Hordeum vulgare M0X743 – Cytochrome b-c1 complex subunit 7

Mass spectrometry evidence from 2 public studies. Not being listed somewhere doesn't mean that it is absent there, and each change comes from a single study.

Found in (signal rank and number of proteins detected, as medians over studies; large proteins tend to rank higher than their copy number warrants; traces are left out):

* root; no. 600 of 1900 (1 study)
* root tip; no. 1500 of 3900 (1 study)
* shoot; no. 1000 of 1800 (1 study)